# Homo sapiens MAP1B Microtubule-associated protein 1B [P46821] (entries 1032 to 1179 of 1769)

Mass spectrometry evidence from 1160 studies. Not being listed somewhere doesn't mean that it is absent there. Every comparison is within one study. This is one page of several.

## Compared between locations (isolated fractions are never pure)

left atrium vs left ventricle — human heart tissue biopsies from patients undergoing mitral valve surgery — 3.5× higher (n=3)
MCF-7 vs HEK293 cells — Homo sapiens — 10× lower (n=3)
MoVes vs small EVs — extracellular vesicles from human MDA-MB-231 breast cancer cells — 1.6× lower (n=3)
extracellular vesicle fraction vs soluble factor fraction — serum-free conditioned medium of human MRC5 lung fibroblasts — 3.4× lower (n=5)
nucleus vs whole cell input — human neural stem cells — 2.5× higher (n=4)
nucleus vs cytosol — human neural stem cells — 3× higher (n=4)
hSYN1::dTomato+ neurons vs SOX2::EGFP+ progenitors at day 120 — Homo sapiens — 1.6× higher (n=3)
islets vs exocrine tissue, non-pregnant — Homo sapiens — 6.1× higher (n=6)
stroma vs tumor epithelium — Homo sapiens — 8.5× higher (n=15)
RKO cells vs iPSCs — Homo sapiens — 20× lower (n=3)
RS4;11 B-ALL cells vs EBV B lymphoblastoid cells — Homo sapiens cell surface — 3.2× lower (n=3)
skull vs vertebra — Homo sapiens — 2.4× higher (n=15)
tumor cell compartment vs stroma compartment, primary tumor — Homo sapiens — 9.2× higher (n=12)
small membrane-bound remnants vs cell lysate — human SW480 colorectal cancer cells — quantified only in SW480 sMB-R (n=3)
small membrane-bound remnants vs cell lysate — human SW620 colorectal cancer cells — quantified only in SW620 sMB-R (n=3)
fibroblast-like synoviocytes vs mesenchymal stromal cells — Homo sapiens — 2× lower (n=5)
extruded nanovesicles vs whole cell lysate — Homo sapiens trophectoderm stem cells — 1.8× lower (n=5)
extracellular vesicles vs whole cell lysate — Homo sapiens trophectoderm stem cells — 2.3× lower (n=6)

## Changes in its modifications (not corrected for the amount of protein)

K1810 acetylation (P46821): HDAC3 knockout with catalytically inactive HDAC3 vs wild type — human HAP1 cells — 1.5× lower (n=3)
K1858 ubiquitylation (GlyGly on lysine) (P46821): atrial fibrillation vs sinus rhythm — left atrial appendage tissue of patients undergoing cardiac valve surgery — 1.6× higher (n=3)
K1928 acetylation (P46821): HDAC3 knockout with catalytically inactive HDAC3 vs wild type — human HAP1 cells — 1.4× higher (n=3)
K2070 acetylation (P46821): HDAC3 knockout with catalytically inactive HDAC3 vs wild type — human HAP1 cells — 1.3× higher (n=3)
K2091 acetylation (P46821): HDAC3 knockout with catalytically inactive HDAC3 vs wild type — human HAP1 cells — 1.4× higher (n=3)
K2298 acetylation (P46821): HDAC2 knockout with catalytically inactive HDAC2 vs wild type — human HAP1 cells — 1.5× lower (n=3)
K555 ubiquitination (diGly remnant on lysine) (P46821): CCNF knockout vs wild type — human SH-SY5Y cells — 1.9× lower (n=4)
K979 ubiquitylation (GlyGly on lysine) (P46821): atrial fibrillation vs sinus rhythm — left atrial appendage tissue of patients undergoing cardiac valve surgery — 1.6× higher (n=3)
S1016 phosphorylation (P46821): hypoxia and glucose deprivation vs normoxia and glucose-replete — human 5637 bladder cancer cells — 1.7× higher (n=3)
S1016 phosphorylation (P46821): mavacamten vs DMSO control — human cardiac organoids derived from pluripotent stem cells in culture — 7.7× higher (n=4)
S1016 phosphorylation (P46821): nifedipine vs DMSO control — human cardiac organoids derived from pluripotent stem cells in culture — 7.4× higher (n=4)
S1016 phosphorylation (P46821): okadaic acid vs untreated — human retinal pigment epithelial cells — 1.6× lower (n=3)
S1016 phosphorylation (P46821): 2 µM rosiglitazone vs solvent control — differentiated human SGBS adipocytes at day 12 — 2× higher (n=4)
S1016 phosphorylation (P46821): differentiated adipocytes (solvent) vs preadipocytes — differentiated human SGBS adipocytes at day 12 vs human SGBS preadipocytes — 6.1× lower (n=4)
S1016 phosphorylation (P46821): 1 day vs 0 min of differentiation — human pluripotent stem cells differentiating into cerebral organoids — 1.4× higher (n=4)
S1016 phosphorylation (P46821): 4 days vs 0 min of differentiation — human pluripotent stem cells differentiating into cerebral organoids — 2.9× higher (n=4)
S1016 phosphorylation (P46821): 8 days vs 0 min of differentiation — human pluripotent stem cells differentiating into cerebral organoids — 3.6× higher (n=4)
S1076 phosphorylation (P46821): 10% serum (10 min) vs untreated — human cardiac myocytes (HCM) in culture — 6.5× lower (n=4)
S1076 phosphorylation (P46821): 10% serum (10 min) vs untreated — human ML-1 cells — 3.8× lower (n=4)
S1076 phosphorylation (P46821): 4 days vs 0 min of differentiation — human pluripotent stem cells differentiating into cerebral organoids — 1.7× higher (n=4)
S1076 phosphorylation (P46821): 8 days vs 0 min of differentiation — human pluripotent stem cells differentiating into cerebral organoids — 2.7× higher (n=4)
S1144 phosphorylation (P46821): USP7 inhibitor (4 h) vs untreated — human retinal pigment epithelial cells — 1.4× lower (n=2)
S1144 phosphorylation (P46821): okadaic acid vs untreated — human retinal pigment epithelial cells — 1.9× lower (n=3)
S1144 phosphorylation (P46821): 10 µM L41 (72 h) vs untreated — human U251 glioblastoma cells — 3.6× lower (n=4)
S1154 phosphorylation (P46821): hypoxia and glucose deprivation vs normoxia and glucose-replete — human 5637 bladder cancer cells — 2× higher (n=3)
S1154 phosphorylation (P46821): SARS-CoV-2 infection (24 h) vs mock — human A549-ACE2 cells — 4.8× higher (n=3)
S1154 phosphorylation (P46821): MRTX1257 (72 h) vs DMSO — human NCI-H358 lung cancer cells — 1.7× lower (n=4)
S1154 phosphorylation (P46821): Salmonella infection (2 h) vs uninfected — human HCT116 cells — 2× higher (n=3)
S1154 phosphorylation (P46821): monkeypox virus infection (24 h) vs mock — human foreskin fibroblast HFF-1 cells — quantified only in MPXV 24 h (n=5)
S1154 phosphorylation (P46821): vvDD-IL2 vaccinia virus infection vs mock — human PANC-1 pancreatic carcinoma cells — 1.4× higher (n=4)
S1154 phosphorylation (P46821): USP7 inhibitor (4 h) vs untreated — human retinal pigment epithelial cells — 1.3× higher (n=2)
S1154 phosphorylation (P46821): 2 µM rosiglitazone vs solvent control — differentiated human SGBS adipocytes at day 12 — 3.8× lower (n=4)
S1154 phosphorylation (P46821): 4 days vs 0 min of differentiation — human pluripotent stem cells differentiating into cerebral organoids — 2.1× higher (n=4)
S1154 phosphorylation (P46821): 8 days vs 0 min of differentiation — human pluripotent stem cells differentiating into cerebral organoids — 4.2× higher (n=4)
S1154 phosphorylation (P46821): LB-100 (4 µM, 12 h) vs untreated — human SW-480 colorectal adenocarcinoma cells — 1.6× higher (n=4)
S1156 phosphorylation (P46821): HBSS starvation (1 h) vs fed DMEM — human A549 cells — 1.5× lower (n=6)
S1156 phosphorylation (P46821): vvDD-IL2 vaccinia virus infection vs mock — human PANC-1 pancreatic carcinoma cells — 3.2× higher (n=4)
S1156 phosphorylation (P46821): 2 µM rosiglitazone vs solvent control — differentiated human SGBS adipocytes at day 12 — 5.1× lower (n=4)
S1156 phosphorylation (P46821): differentiated adipocytes (solvent) vs preadipocytes — differentiated human SGBS adipocytes at day 12 vs human SGBS preadipocytes — 3× higher (n=4)
S1156 phosphorylation (P46821): 4 days vs 0 min of differentiation — human pluripotent stem cells differentiating into cerebral organoids — 2.4× higher (n=4)
S1156 phosphorylation (P46821): 8 days vs 0 min of differentiation — human pluripotent stem cells differentiating into cerebral organoids — 6.9× higher (n=4)
S1171 phosphorylation (P46821): vvDD-IL2 vaccinia virus infection vs mock — human PANC-1 pancreatic carcinoma cells — 3.6× higher (n=4)
S1208 phosphorylation (P46821): SARS-CoV-2 infection (24 h) vs mock — human A549-ACE2 cells — 2.8× higher (n=3)
S1208 phosphorylation (P46821): monkeypox virus infection (24 h) vs mock — human foreskin fibroblast HFF-1 cells — 1.8× higher (n=5)
S1208 phosphorylation (P46821): 10% serum (10 min) vs untreated — human ML-1 cells — 2.7× lower (n=4)
S1208 phosphorylation (P46821): 2 µM rosiglitazone vs solvent control — differentiated human SGBS adipocytes at day 12 — 4.5× lower (n=4)
S1208 phosphorylation (P46821): differentiated adipocytes (solvent) vs preadipocytes — differentiated human SGBS adipocytes at day 12 vs human SGBS preadipocytes — 3.5× higher (n=4)
S1208 phosphorylation (P46821): 4 days vs 0 min of differentiation — human pluripotent stem cells differentiating into cerebral organoids — 1.5× higher (n=4)
S1208 phosphorylation (P46821): 8 days vs 0 min of differentiation — human pluripotent stem cells differentiating into cerebral organoids — 3.4× higher (n=4)
S1212 phosphorylation (P46821): 2 µM rosiglitazone vs solvent control — differentiated human SGBS adipocytes at day 12 — 2× lower (n=4)
S1212 phosphorylation (P46821): differentiated adipocytes (solvent) vs preadipocytes — differentiated human SGBS adipocytes at day 12 vs human SGBS preadipocytes — 2.1× higher (n=4)
S1242 phosphorylation (P46821): okadaic acid vs untreated — human retinal pigment epithelial cells — 5.6× higher (n=3)
S1247 phosphorylation (P46821): differentiated adipocytes (solvent) vs preadipocytes — differentiated human SGBS adipocytes at day 12 vs human SGBS preadipocytes — 3.8× higher (n=4)
S1247 phosphorylation (P46821): 4 days vs 0 min of differentiation — human pluripotent stem cells differentiating into cerebral organoids — 2.1× higher (n=4)
S1247 phosphorylation (P46821): 8 days vs 0 min of differentiation — human pluripotent stem cells differentiating into cerebral organoids — 3.4× higher (n=4)
S1248 phosphorylation (P46821): CT45 siRNA vs control siRNA, carboplatin — human 59M ovarian cancer cells — 2.3× higher (n=4)
S1252 phosphorylation (P46821): MRTX1257 (72 h) vs DMSO — human NCI-H358 lung cancer cells — 1.7× lower (n=4)
S1252 phosphorylation (P46821): monkeypox virus infection (24 h) vs mock — human foreskin fibroblast HFF-1 cells — 2.2× lower (n=5)
S1252 phosphorylation (P46821): calcium ionophore-derived EVs (30 min) vs PBS — human HMEC-1 microvascular endothelial cells — 1.8× higher (n=3)
S1252 phosphorylation (P46821): vvDD-IL2 vaccinia virus infection vs mock — human PANC-1 pancreatic carcinoma cells — 1.7× lower (n=4)
S1252 phosphorylation (P46821): okadaic acid vs untreated — human retinal pigment epithelial cells — 1.5× lower (n=3)
S1252 phosphorylation (P46821): DYRK1B-SFB overexpression (doxycycline, 36 h) vs DYRK1B control line — human RPE1 epithelial cells — 2.2× lower (n=2)
S1252 phosphorylation (P46821): 2 µM rosiglitazone vs solvent control — differentiated human SGBS adipocytes at day 12 — 6.3× lower (n=4)
S1252 phosphorylation (P46821): differentiated adipocytes (solvent) vs preadipocytes — differentiated human SGBS adipocytes at day 12 vs human SGBS preadipocytes — 7.1× higher (n=4)
S1252 phosphorylation (P46821): thapsigargin (1 h) vs DMSO control — human U2OS cells — 1.9× lower (n=4)
S1254 phosphorylation (P46821): DYRK1B-SFB overexpression (doxycycline, 36 h) vs DYRK1B control line — human RPE1 epithelial cells — 1.9× higher (n=2)
S1254 phosphorylation (P46821): 2 µM rosiglitazone vs solvent control — differentiated human SGBS adipocytes at day 12 — 6.1× lower (n=4)
S1254 phosphorylation (P46821): differentiated adipocytes (solvent) vs preadipocytes — differentiated human SGBS adipocytes at day 12 vs human SGBS preadipocytes — 7.6× higher (n=4)
S1256 phosphorylation (P46821): VEGFA (25 ng/ml, 15 min) vs untreated — human coronary artery endothelial cells in culture — 4× lower (n=4)
S1256 phosphorylation (P46821): brigatinib (2.5 µM, 24 h) vs untreated — human OVCAR-8 ovarian cancer cells — 1.8× higher (n=3)
S1256 phosphorylation (P46821): okadaic acid vs untreated — human retinal pigment epithelial cells — 1.6× lower (n=3)
S1256 phosphorylation (P46821): 2 µM rosiglitazone vs solvent control — differentiated human SGBS adipocytes at day 12 — 5.6× lower (n=4)
S1256 phosphorylation (P46821): differentiated adipocytes (solvent) vs preadipocytes — differentiated human SGBS adipocytes at day 12 vs human SGBS preadipocytes — 4.4× higher (n=4)
S1256 phosphorylation (P46821): 4 days vs 0 min of differentiation — human pluripotent stem cells differentiating into cerebral organoids — 2.2× higher (n=4)
S1256 phosphorylation (P46821): 8 days vs 0 min of differentiation — human pluripotent stem cells differentiating into cerebral organoids — 3.3× higher (n=4)
S1258 phosphorylation (P46821): USP7 inhibitor (2 h) vs untreated — human retinal pigment epithelial cells — 1.3× higher (n=3)
S1258 phosphorylation (P46821): USP7 inhibitor (4 h) vs untreated — human retinal pigment epithelial cells — 1.3× higher (n=2)
S1258 phosphorylation (P46821): okadaic acid vs untreated — human retinal pigment epithelial cells — 1.3× lower (n=3)
S1258 phosphorylation (P46821): 2 µM rosiglitazone vs solvent control — differentiated human SGBS adipocytes at day 12 — 5.8× lower (n=4)
S1258 phosphorylation (P46821): differentiated adipocytes (solvent) vs preadipocytes — differentiated human SGBS adipocytes at day 12 vs human SGBS preadipocytes — 4.7× higher (n=4)
S1260 phosphorylation (P46821): CT45 siRNA vs control siRNA, carboplatin — human 59M ovarian cancer cells — 1.6× higher (n=4)
S1260 phosphorylation (P46821): 10% serum (10 min) vs untreated — human cardiac myocytes (HCM) in culture — 2.2× higher (n=4)
S1260 phosphorylation (P46821): VEGFA (15 min) vs untreated — human coronary artery endothelial cells in culture — quantified only in VEGFA 15 min (n=4)
S1260 phosphorylation (P46821): 10% serum (10 min) vs untreated — human ML-1 cells — 1.9× higher (n=4)
S1260 phosphorylation (P46821): brigatinib (2.5 µM, 24 h) vs untreated — human OVCAR-8 ovarian cancer cells — 1.9× higher (n=3)
S1260 phosphorylation (P46821): DYRK1B-SFB overexpression (doxycycline, 36 h) vs DYRK1B control line — human RPE1 epithelial cells — 1.8× higher (n=2)
S1260 phosphorylation (P46821): DYRK1A(WT)-SFB overexpression vs parental — human RPE-1 retinal pigment epithelial cells — 2.2× higher (n=4)
S1260 phosphorylation (P46821): kinase-dead DYRK1A(K188R)-SFB vs wild-type DYRK1A-SFB overexpression — human RPE-1 retinal pigment epithelial cells — 2.1× lower (n=4)
S1260 phosphorylation (P46821): 2 µM rosiglitazone vs solvent control — differentiated human SGBS adipocytes at day 12 — 5.4× lower (n=4)
S1260 phosphorylation (P46821): differentiated adipocytes (solvent) vs preadipocytes — differentiated human SGBS adipocytes at day 12 vs human SGBS preadipocytes — 4.4× higher (n=4)
S1260 phosphorylation (P46821): 4 days vs 0 min of differentiation — human pluripotent stem cells differentiating into cerebral organoids — 1.6× higher (n=4)
S1260 phosphorylation (P46821): 8 days vs 0 min of differentiation — human pluripotent stem cells differentiating into cerebral organoids — 2.1× higher (n=4)
S1262 phosphorylation (P46821): MRTX1257 (24 h) vs DMSO — human NCI-H358 lung cancer cells — 1.5× lower (n=4)
S1262 phosphorylation (P46821): monkeypox virus infection (24 h) vs mock — human foreskin fibroblast HFF-1 cells — 3.1× higher (n=5)
S1262 phosphorylation (P46821): okadaic acid vs untreated — human retinal pigment epithelial cells — 1.5× lower (n=3)
S1262 phosphorylation (P46821): DYRK1B-SFB overexpression (doxycycline, 36 h) vs DYRK1B control line — human RPE1 epithelial cells — 1.6× higher (n=2)
S1262 phosphorylation (P46821): DYRK1A(WT)-SFB overexpression vs parental — human RPE-1 retinal pigment epithelial cells — 3.7× higher (n=4)
S1262 phosphorylation (P46821): kinase-dead DYRK1A(K188R)-SFB vs wild-type DYRK1A-SFB overexpression — human RPE-1 retinal pigment epithelial cells — 3.6× lower (n=4)
S1262 phosphorylation (P46821): 2 µM rosiglitazone vs solvent control — differentiated human SGBS adipocytes at day 12 — 5.5× lower (n=4)
S1262 phosphorylation (P46821): differentiated adipocytes (solvent) vs preadipocytes — differentiated human SGBS adipocytes at day 12 vs human SGBS preadipocytes — 4.3× higher (n=4)
S1262 phosphorylation (P46821): 4 days vs 0 min of differentiation — human pluripotent stem cells differentiating into cerebral organoids — 1.8× higher (n=4)
S1262 phosphorylation (P46821): 8 days vs 0 min of differentiation — human pluripotent stem cells differentiating into cerebral organoids — 2.1× higher (n=4)
S1265 phosphorylation (P46821): SARS-CoV-2 infection (24 h) vs mock — human A549-ACE2 cells — 1.6× higher (n=3)
S1265 phosphorylation (P46821): RICTOR shRNA vs scrambled shRNA, both not irradiated — human ACHN kidney cancer cells with RICTOR shRNA vs human ACHN kidney cancer cells with scrambled shRNA — 1.8× lower (n=4)
S1265 phosphorylation (P46821): RICTOR shRNA vs scrambled shRNA, both after ionizing irradiation — human ACHN kidney cancer cells with RICTOR shRNA vs human ACHN kidney cancer cells with scrambled shRNA — 2.5× lower (n=4)
S1265 phosphorylation (P46821): 2 µM rosiglitazone vs solvent control — differentiated human SGBS adipocytes at day 12 — 4.8× lower (n=4)
S1265 phosphorylation (P46821): differentiated adipocytes (solvent) vs preadipocytes — differentiated human SGBS adipocytes at day 12 vs human SGBS preadipocytes — 3.6× higher (n=4)
S1265 phosphorylation (P46821): 4 days vs 0 min of differentiation — human pluripotent stem cells differentiating into cerebral organoids — 1.8× higher (n=4)
S1265 phosphorylation (P46821): 8 days vs 0 min of differentiation — human pluripotent stem cells differentiating into cerebral organoids — 2.4× higher (n=4)
S1276 phosphorylation (P46821): USP7 inhibitor (4 h) vs untreated — human retinal pigment epithelial cells — 1.5× lower (n=2)
S1276 phosphorylation (P46821): okadaic acid vs untreated — human retinal pigment epithelial cells — 5.4× higher (n=3)
S1276 phosphorylation (P46821): kinase-dead DYRK1A(K188R)-SFB vs wild-type DYRK1A-SFB overexpression — human RPE-1 retinal pigment epithelial cells — 1.7× lower (n=4)
S1276 phosphorylation (P46821): 10 µM ALGERNON (72 h) vs untreated — human U251 glioblastoma cells — 1.8× higher (n=4)
S1280 phosphorylation (P46821): vvDD-IL2 vaccinia virus infection vs mock — human PANC-1 pancreatic carcinoma cells — 5.2× higher (n=4)
S1280 phosphorylation (P46821): USP7 inhibitor (4 h) vs untreated — human retinal pigment epithelial cells — 1.4× lower (n=2)
S1280 phosphorylation (P46821): okadaic acid vs untreated — human retinal pigment epithelial cells — 5.5× higher (n=3)
S1298 phosphorylation (P46821): CT45 siRNA vs control siRNA, carboplatin — human 59M ovarian cancer cells — 2.2× higher (n=4)
S1298 phosphorylation (P46821): USP7 inhibitor (2 h) vs untreated — human retinal pigment epithelial cells — 1.4× lower (n=3)
S1298 phosphorylation (P46821): USP7 inhibitor (4 h) vs untreated — human retinal pigment epithelial cells — 1.6× lower (n=2)
S1298 phosphorylation (P46821): DYRK1B-SFB overexpression (doxycycline, 36 h) vs DYRK1B control line — human RPE1 epithelial cells — 1.4× higher (n=2)
S1298 phosphorylation (P46821): 2 µM rosiglitazone vs solvent control — differentiated human SGBS adipocytes at day 12 — 3.6× lower (n=4)
S1298 phosphorylation (P46821): differentiated adipocytes (solvent) vs preadipocytes — differentiated human SGBS adipocytes at day 12 vs human SGBS preadipocytes — 2.8× higher (n=4)
S1298 phosphorylation (P46821): 8 days vs 0 min of differentiation — human pluripotent stem cells differentiating into cerebral organoids — 1.7× higher (n=4)
S1312 phosphorylation (P46821): MRTX1257 (72 h) vs DMSO — human NCI-H358 lung cancer cells — 2× lower (n=4)
S1312 phosphorylation (P46821): USP7 inhibitor (2 h) vs untreated — human retinal pigment epithelial cells — 1.4× lower (n=3)
S1312 phosphorylation (P46821): USP7 inhibitor (4 h) vs untreated — human retinal pigment epithelial cells — 1.6× lower (n=2)
S1312 phosphorylation (P46821): okadaic acid vs untreated — human retinal pigment epithelial cells — 1.4× lower (n=3)
S1312 phosphorylation (P46821): 2 µM rosiglitazone vs solvent control — differentiated human SGBS adipocytes at day 12 — 3.6× lower (n=4)
S1312 phosphorylation (P46821): differentiated adipocytes (solvent) vs preadipocytes — differentiated human SGBS adipocytes at day 12 vs human SGBS preadipocytes — 2.8× higher (n=4)
S1312 phosphorylation (P46821): 8 days vs 0 min of differentiation — human pluripotent stem cells differentiating into cerebral organoids — 2× higher (n=4)